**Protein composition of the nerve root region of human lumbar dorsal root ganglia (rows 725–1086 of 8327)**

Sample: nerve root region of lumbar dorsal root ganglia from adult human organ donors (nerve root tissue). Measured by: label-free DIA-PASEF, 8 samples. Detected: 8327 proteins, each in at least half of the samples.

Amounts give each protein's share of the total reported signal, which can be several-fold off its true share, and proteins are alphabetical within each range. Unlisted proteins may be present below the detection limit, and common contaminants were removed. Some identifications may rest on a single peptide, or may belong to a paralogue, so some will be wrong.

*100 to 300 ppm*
* ABCA8 – ABC-type organic anion transporter ABCA8
* ACADM – Medium-chain specific acyl-CoA dehydrogenase, mitochondrial
* ACAT1 – Acetyl-CoA acetyltransferase, mitochondrial
* ACSL1 – Long-chain-fatty-acid--CoA ligase 1
* ACTR3 – Actin-related protein 3
* ADGB – Androglobin
* ADO – 2-aminoethanethiol dioxygenase
* AEBP1 – Adipocyte enhancer-binding protein 1
* AHSA1 – Activator of 90 kDa heat shock protein ATPase homolog 1
* AKR1A1 – Aldo-keto reductase family 1 member A1
* AKR1D1 – Aldo-keto reductase family 1 member D1
* AKR1E2 – 1,5-anhydro-D-fructose reductase
* ALAD – Delta-aminolevulinic acid dehydratase
* ALCAM – CD166 antigen
* ANP32A – Acidic leucine-rich nuclear phosphoprotein 32 family member A
* ANP32B – Acidic leucine-rich nuclear phosphoprotein 32 family member B
* ANPEP – Aminopeptidase N
* ANXA11 – Annexin A11
* AOC3 – Amine oxidase [copper-containing] 3
* AP1B1 – AP-1 complex subunit beta-1
* AP2A1 – AP-2 complex subunit alpha-1
* AP2B1 – AP-2 complex subunit beta
* APEX1 – DNA repair nuclease/redox regulator APEX1
* APMAP – Adipocyte plasma membrane-associated protein
* APOA4 – Apolipoprotein A-IV
* ARF5 – ADP-ribosylation factor 5
* ARL3 – ADP-ribosylation factor-like protein 3
* ARL8B – ADP-ribosylation factor-like protein 8B
* ASPA – Aspartoacylase
* ASPH – Aspartyl/asparaginyl beta-hydroxylase
* ATP1B3 – Sodium/potassium-transporting ATPase subunit beta-3
* ATP2A1 – Sarcoplasmic/endoplasmic reticulum calcium ATPase 1
* ATP2B1 – Plasma membrane calcium-transporting ATPase 1
* ATP2B4 – Plasma membrane calcium-transporting ATPase 4
* ATP5MC1 – ATP synthase F(0) complex subunit C1, mitochondrial
* ATP5PB – ATP synthase peripheral stalk subunit b, mitochondrial
* ATP5PD – ATP synthase peripheral stalk subunit d, mitochondrial
* ATP6V0A1 – V-type proton ATPase 116 kDa subunit a 1
* ATP6V1B2 – V-type proton ATPase subunit B, brain isoform
* ATP6V1E1 – V-type proton ATPase subunit E 1
* AVIL – Advillin
* BIN1 – Myc box-dependent-interacting protein 1
* BROX – BRO1 domain-containing protein BROX
* BST2 – Bone marrow stromal antigen 2
* C1QB – Complement C1q subcomponent subunit B
* C5 – Complement C5
* C8A – Complement component C8 alpha chain
* CA2 – Carbonic anhydrase 2
* CA3 – Carbonic anhydrase 3
* CAND1 – Cullin-associated NEDD8-dissociated protein 1
* CAPZA2 – F-actin-capping protein subunit alpha-2
* CCT5 – T-complex protein 1 subunit epsilon
* CCT6B – T-complex protein 1 subunit zeta-2
* CCT7 – T-complex protein 1 subunit eta
* CD44 – CD44 antigen
* CDC37 – Hsp90 co-chaperone Cdc37
* CDH1 – Cadherin-1
* CFI – Complement factor I
* CHCHD3 – MICOS complex subunit MIC19
* CHL1 – Neural cell adhesion molecule L1-like protein
* CHMP4B – Charged multivesicular body protein 4b
* CKAP4 – Cytoskeleton-associated protein 4
* CMTM5 – CKLF-like MARVEL transmembrane domain-containing protein 5
* CNN3 – Calponin-3
* CNTN1 – Contactin-1
* COL21A1 – Collagen alpha-1(XXI) chain
* COL4A3 – Collagen alpha-3(IV) chain
* COPA – Coatomer subunit alpha
* CORO1A – Coronin-1A
* CORO1B – Coronin-1B
* CPA3 – Mast cell carboxypeptidase A
* CPNE6 – Copine-6
* CPPED1 – Serine/threonine-protein phosphatase CPPED1
* CRIP2 – Cysteine-rich protein 2
* CST3 – Cystatin-C
* CTSZ – Cathepsin Z
* CUTA – Protein CutA
* CYB5A – Cytochrome b5
* CYB5R1 – NADH-cytochrome b5 reductase 1
* CYFIP1 – Cytoplasmic FMR1-interacting protein 1
* CYRIA – CYFIP-related Rac1 interactor A
* CYRIB – CYFIP-related Rac1 interactor B
* DAD1 – Dolichyl-diphosphooligosaccharide--protein glycosyltransferase subunit DAD1
* DARS1 – Aspartate--tRNA ligase, cytoplasmic
* DBN1 – Drebrin
* DCTN1 – Dynactin subunit 1
* DCTN2 – Dynactin subunit 2
* DDX39A – ATP-dependent RNA helicase DDX39A
* DDX39B – Spliceosome RNA helicase DDX39B
* DDX3X – ATP-dependent RNA helicase DDX3X
* DDX55 – ATP-dependent RNA helicase DDX55
* DDX6 – Probable ATP-dependent RNA helicase DDX6
* DECR1 – 2,4-dienoyl-CoA reductase [(3E)-enoyl-CoA-producing], mitochondrial
* DHRS7 – Dehydrogenase/reductase SDR family member 7
* DHX9 – ATP-dependent RNA helicase A
* DLAT – Dihydrolipoyllysine-residue acetyltransferase component of pyruvate dehydrogenase complex, mitochondrial
* DNPEP – Aspartyl aminopeptidase
* DTNB – Dystrobrevin beta
* DUSP15 – Dual specificity protein phosphatase 15
* DYNC1I2 – Cytoplasmic dynein 1 intermediate chain 2
* DYNC1LI2 – Cytoplasmic dynein 1 light intermediate chain 2
* ECH1 – Delta(3,5)-Delta(2,4)-dienoyl-CoA isomerase, mitochondrial
* EEF1B2 – Elongation factor 1-beta
* EEF1D – Elongation factor 1-delta
* EHD3 – EH domain-containing protein 3
* EIF1AX – Eukaryotic translation initiation factor 1A, X-chromosomal
* EIF4A2 – Eukaryotic initiation factor 4A-II
* EMD – Emerin
* EMILIN3 – EMILIN-3
* EML6 – Echinoderm microtubule-associated protein-like 6
* ENTPD2 – Ectonucleoside triphosphate diphosphohydrolase 2
* EPRS1 – Bifunctional glutamate/proline--tRNA ligase
* ERP44 – Endoplasmic reticulum resident protein 44
* ETFB – Electron transfer flavoprotein subunit beta
* EWSR1 – RNA-binding protein EWS
* FARSA – Phenylalanine--tRNA ligase alpha subunit
* FASN – Fatty acid synthase
* FBL – rRNA 2'-O-methyltransferase fibrillarin
* FBLN1 – Fibulin-1
* FBXO2 – F-box only protein 2
* FER1L4
* FERMT2 – Fermitin family homolog 2
* FGL2 – Fibroleukin
* FH – Fumarate hydratase, mitochondrial
* FKBP3 – Peptidyl-prolyl cis-trans isomerase FKBP3
* FLOT1 – Flotillin-1
* FLOT2 – Flotillin-2
* FN3K – Fructosamine-3-kinase
* FUNDC2 – FUN14 domain-containing protein 2
* G6PD – Glucose-6-phosphate 1-dehydrogenase
* GABARAPL2 – Gamma-aminobutyric acid receptor-associated protein-like 2
* GALK1 – Galactokinase
* GAMT – Guanidinoacetate N-methyltransferase
* GARS1 – Glycine--tRNA ligase
* GATD3A
* GJC3 – Gap junction gamma-3 protein
* GLTP – Glycolipid transfer protein
* GMFB – Glia maturation factor beta
* GNA13 – Guanine nucleotide-binding protein subunit alpha-13
* GNB4 – Guanine nucleotide-binding protein subunit beta-4
* GOT1 – Aspartate aminotransferase, cytoplasmic
* GPD2 – Glycerol-3-phosphate dehydrogenase, mitochondrial
* GRB2 – Growth factor receptor-bound protein 2
* GRHPR – Glyoxylate reductase/hydroxypyruvate reductase
* GSTK1 – Glutathione S-transferase kappa 1
* GYG1 – Glycogenin-1
* H2AZ1 – Histone H2A.Z
* H2BE1
* H3-3A – Histone H3.3
* HAGH – Hydroxyacylglutathione hydrolase, mitochondrial
* HIBADH – 3-hydroxyisobutyrate dehydrogenase, mitochondrial
* HLA-B – HLA class I histocompatibility antigen, B alpha chain
* HMGA1 – High mobility group protein HMG-I/HMG-Y
* HNRNPAB – Heterogeneous nuclear ribonucleoprotein A/B
* HNRNPDL – Heterogeneous nuclear ribonucleoprotein D-like
* HNRNPH1 – Heterogeneous nuclear ribonucleoprotein H
* HNRNPH3 – Heterogeneous nuclear ribonucleoprotein H3
* HNRNPL – Heterogeneous nuclear ribonucleoprotein L
* HNRNPR – Heterogeneous nuclear ribonucleoprotein R
* HSD17B10 – 3-hydroxyacyl-CoA dehydrogenase type-2
* HSPA4 – Heat shock 70 kDa protein 4
* HYOU1 – Hypoxia up-regulated protein 1
* IGHG3 – Immunoglobulin heavy constant gamma 3
* IGHV4-34 – Immunoglobulin heavy variable 4-34
* IGKV3D-20 – Immunoglobulin kappa variable 3D-20
* IMPA1 – Inositol monophosphatase 1
* ISOC1 – Isochorismatase domain-containing protein 1
* ISYNA1 – Inositol-3-phosphate synthase 1
* ITGA1 – Integrin alpha-1
* ITGB6 – Integrin beta-6
* ITIH3 – Inter-alpha-trypsin inhibitor heavy chain H3
* ITIH5 – Inter-alpha-trypsin inhibitor heavy chain H5
* JAM3 – Junctional adhesion molecule C
* KIF5A – Kinesin heavy chain isoform 5A
* KRT7 – Keratin, type II cytoskeletal 7
* LAMA3 – Laminin subunit alpha-3
* LHPP – Phospholysine phosphohistidine inorganic pyrophosphate phosphatase
* LIN7A – Protein lin-7 homolog A
* LMAN2 – Vesicular integral-membrane protein VIP36
* LPP – Lipoma-preferred partner
* LRP1 – Prolow-density lipoprotein receptor-related protein 1
* LTBP2 – Latent-transforming growth factor beta-binding protein 2
* LYNX1 – Ly-6/neurotoxin-like protein 1
* MAOA – Amine oxidase [flavin-containing] A
* MAP2K1 – Dual specificity mitogen-activated protein kinase kinase 1
* MAPK3 – Mitogen-activated protein kinase 3
* MAPRE3 – Microtubule-associated protein RP/EB family member 3
* MAPT – Microtubule-associated protein tau
* MCTS1 – Malignant T-cell-amplified sequence 1
* ME2 – NAD-dependent malic enzyme, mitochondrial
* MECP2 – Methyl-CpG-binding protein 2
* MFAP4 – Microfibril-associated glycoprotein 4
* MFAP5 – Microfibrillar-associated protein 5
* MGP – Matrix Gla protein
* MGST2 – Microsomal glutathione S-transferase 2
* MME – Neprilysin
* MPP2 – MAGUK p55 subfamily member 2
* MTDH – Protein LYRIC
* MTHFD1 – C-1-tetrahydrofolate synthase, cytoplasmic
* MYO1B – Unconventional myosin-Ib
* NAGK – N-acetyl-D-glucosamine kinase
* NAMPT – Nicotinamide phosphoribosyltransferase
* NANS – N-acetylneuraminate-9-phosphate synthase
* NAP1L4 – Nucleosome assembly protein 1-like 4
* NDRG2 – Protein NDRG2
* NDUFA10 – NADH dehydrogenase [ubiquinone] 1 alpha subcomplex subunit 10, mitochondrial
* NDUFS1 – NADH-ubiquinone oxidoreductase 75 kDa subunit, mitochondrial
* NDUFS2 – NADH dehydrogenase [ubiquinone] iron-sulfur protein 2, mitochondrial
* NDUFS3 – NADH dehydrogenase [ubiquinone] iron-sulfur protein 3, mitochondrial
* NDUFV2 – NADH dehydrogenase [ubiquinone] flavoprotein 2, mitochondrial
* NEGR1 – Neuronal growth regulator 1
* NME2P1 – Putative nucleoside diphosphate kinase
* NPEPPS – Puromycin-sensitive aminopeptidase
* NSF – Vesicle-fusing ATPase
* OGDH – 2-oxoglutarate dehydrogenase complex component E1
* OLA1 – Obg-like ATPase 1
* P2RX7 – P2X purinoceptor 7
* PA2G4 – Proliferation-associated protein 2G4
* PABPC1 – Polyadenylate-binding protein 1
* PADI2 – Protein-arginine deiminase type-2
* PAFAH1B2 – Platelet-activating factor acetylhydrolase IB subunit alpha2
* PAPLN – Papilin
* PCBD1 – Pterin-4-alpha-carbinolamine dehydratase
* PCBP2 – Poly(rC)-binding protein 2
* PCOLCE – Procollagen C-endopeptidase enhancer 1
* PCYOX1 – Prenylcysteine oxidase 1
* PDCD6 – Programmed cell death protein 6
* PDHB – Pyruvate dehydrogenase E1 component subunit beta, mitochondrial
* PDLIM7 – PDZ and LIM domain protein 7
* PDXK – Pyridoxal kinase
* PGM1 – Phosphoglucomutase-1
* PLD3 – 5'-3' exonuclease PLD3
* PLG – Plasminogen
* PLPP3 – Phospholipid phosphatase 3
* PLS3 – Plastin-3
* PLTP – Phospholipid transfer protein
* PLXDC2 – Plexin domain-containing protein 2
* PPA2 – Inorganic pyrophosphatase 2, mitochondrial
* PPP1CB – Serine/threonine-protein phosphatase PP1-beta catalytic subunit
* PPP1R7 – Protein phosphatase 1 regulatory subunit 7
* PPP3CA – Protein phosphatase 3 catalytic subunit alpha
* PPT1 – Palmitoyl-protein thioesterase 1
* PRDX4 – Peroxiredoxin-4
* PRKAR1A – cAMP-dependent protein kinase type I-alpha regulatory subunit
* PRXL2A – Peroxiredoxin-like 2A
* PSAT1 – Phosphoserine aminotransferase
* PSMA3 – Proteasome subunit alpha type-3
* PSMA6 – Proteasome subunit alpha type-6
* PSMB2 – Proteasome subunit beta type-2
* PSMB4 – Proteasome subunit beta type-4
* PSMB6 – Proteasome subunit beta type-6
* PSMC1 – 26S proteasome regulatory subunit 4
* PSMC3 – 26S proteasome regulatory subunit 6A
* PSME1 – Proteasome activator complex subunit 1
* PTBP1 – Polypyrimidine tract-binding protein 1
* PTGR1 – Prostaglandin reductase 1
* PTMS – Parathymosin
* RAB13 – Ras-related protein Rab-13
* RAD23A – UV excision repair protein RAD23 homolog A
* RAD23B – UV excision repair protein RAD23 homolog B
* RAP1B – Ras-related protein Rap-1b
* RBBP4 – Histone-binding protein RBBP4
* RBP4 – Retinol-binding protein 4
* REEP5 – Receptor expression-enhancing protein 5
* RHOG – Rho-related GTP-binding protein RhoG
* RNH1 – Ribonuclease inhibitor
* RPL12 – Large ribosomal subunit protein uL11
* RPL19 – Large ribosomal subunit protein eL19
* RPL3 – Large ribosomal subunit protein uL3
* RPL34 – Large ribosomal subunit protein eL34
* RPL35A – Large ribosomal subunit protein eL33
* RPL37A – Large ribosomal subunit protein eL43
* RPL9 – Large ribosomal subunit protein uL6
* RPLP1 – Large ribosomal subunit protein P1
* RPN2 – Dolichyl-diphosphooligosaccharide--protein glycosyltransferase subunit 2
* RPS10 – Small ribosomal subunit protein eS10
* RPS12 – Small ribosomal subunit protein eS12
* RPS13 – Small ribosomal subunit protein uS15
* RPS19 – Small ribosomal subunit protein eS19
* RPS20 – Small ribosomal subunit protein uS10
* RPS21 – Small ribosomal subunit protein eS21
* RPS23 – Small ribosomal subunit protein uS12
* RPS26 – Small ribosomal subunit protein eS26
* RPS27 – Small ribosomal subunit protein eS27
* RPS4X – Small ribosomal subunit protein eS4, X isoform
* RPS5 – Small ribosomal subunit protein uS7
* RPS7 – Small ribosomal subunit protein eS7
* RTN3 – Reticulon-3
* RUFY1 – RUN and FYVE domain-containing protein 1
* RUFY3 – Protein RUFY3
* RUVBL2 – RuvB-like 2
* S100A11 – Protein S100-A11
* S100A13 – Protein S100-A13
* SAA1 – Serum amyloid A-1 protein
* SAMM50 – Sorting and assembly machinery component 50 homolog
* SARS1 – Serine--tRNA ligase, cytoplasmic
* SDHA – Succinate dehydrogenase [ubiquinone] flavoprotein subunit, mitochondrial
* SDHB – Succinate dehydrogenase [ubiquinone] iron-sulfur subunit, mitochondrial
* SEC22B – Vesicle-trafficking protein SEC22b
* SEPTIN4 – Septin-4
* SERPINA6 – Corticosteroid-binding globulin
* SERPINB1 – Leukocyte elastase inhibitor
* SERPIND1 – Heparin cofactor 2
* SERPINH1 – Serpin H1
* SET – Protein SET
* SFT2D2 – Vesicle transport protein SFT2B
* SFXN3 – Sideroflexin-3
* SGCE – Epsilon-sarcoglycan
* SIPA1 – Signal-induced proliferation-associated protein 1
* SIRPA – Tyrosine-protein phosphatase non-receptor type substrate 1
* SKP1 – S-phase kinase-associated protein 1
* SLC23A3 – Solute carrier family 23 member 3
* SLC25A1 – Tricarboxylate transport protein, mitochondrial
* SLC44A1 – Choline transporter-like protein 1
* SNRNP70 – U1 small nuclear ribonucleoprotein 70 kDa
* SNRPD2 – Small nuclear ribonucleoprotein Sm D2
* SNTA1 – Alpha-1-syntrophin
* SNTB2 – Beta-2-syntrophin
* SNX1 – Sorting nexin-1
* SORBS3 – Vinexin
* SRSF2 – Serine/arginine-rich splicing factor 2
* SRSF3 – Serine/arginine-rich splicing factor 3
* SRSF7 – Serine/arginine-rich splicing factor 7
* SSBP1 – Single-stranded DNA-binding protein, mitochondrial
* SSR4 – Translocon-associated protein subunit delta
* STAT1 – Signal transducer and activator of transcription 1-alpha/beta
* STEAP4 – Metalloreductase STEAP4
* SUB1 – Activated RNA polymerase II transcriptional coactivator p15
* SUCLA2 – Succinate--CoA ligase [ADP-forming] subunit beta, mitochondrial
* SUCLG1 – Succinate--CoA ligase [ADP/GDP-forming] subunit alpha, mitochondrial
* SUMO2 – Small ubiquitin-related modifier 2
* SYNCRIP – Heterogeneous nuclear ribonucleoprotein Q
* SYNM – Synemin
* TFG – Protein TFG
* TJP1 – Tight junction protein 1
* TLN2 – Talin-2
* TMED10 – Transmembrane emp24 domain-containing protein 10
* TMOD1 – Tropomodulin-1
* TMSB4X – Thymosin beta-4
* TMX1 – Thioredoxin-related transmembrane protein 1
* TNS3 – Tensin-3
* TOLLIP – Toll-interacting protein
* TPD52L2 – Tumor protein D54
* TSN – Translin
* TSPAN15 – Tetraspanin-15
* TSPO
* TST – Thiosulfate sulfurtransferase
* TXNL1 – Thioredoxin-like protein 1
* U2AF1 – Splicing factor U2AF 35 kDa subunit
* UBE2D2 – Ubiquitin-conjugating enzyme E2 D2
* UBE2V2 – Ubiquitin-conjugating enzyme E2 variant 2
* UCHL3 – Ubiquitin carboxyl-terminal hydrolase isozyme L3
* UFD1 – Ubiquitin recognition factor in ER-associated degradation protein 1
* UGP2 – UTP--glucose-1-phosphate uridylyltransferase
* UQCRC2 – Cytochrome b-c1 complex subunit 2, mitochondrial
* UQCRFS1 – Cytochrome b-c1 complex subunit Rieske, mitochondrial
* UTRN – Utrophin
* VAPB – Vesicle-associated membrane protein-associated protein B/C
* VDAC3 – Non-selective voltage-gated ion channel VDAC3
* VPS35 – Vacuolar protein sorting-associated protein 35
* WARS1 – Tryptophan--tRNA ligase, cytoplasmic
* WBP2 – WW domain-binding protein 2